**HTH-type transcriptional repressor KstR (kstR) in Mycolicibacterium smegmatis [A0R528]**

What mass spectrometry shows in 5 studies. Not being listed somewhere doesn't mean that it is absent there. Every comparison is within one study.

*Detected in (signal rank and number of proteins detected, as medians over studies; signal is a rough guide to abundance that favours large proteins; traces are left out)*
- cultured cells	rank 1600 of 3600 (5 studies, 530 to 1800)

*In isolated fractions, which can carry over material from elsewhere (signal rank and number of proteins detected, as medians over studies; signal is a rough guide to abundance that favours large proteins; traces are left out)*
- cultured cells, ribosomes	rank 910 of 3100 (1 study)

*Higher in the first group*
- zinc-limited vs zinc-replete medium [Mycolicibacterium smegmatis mc2155 wild-type cultures]: 24× (n=3)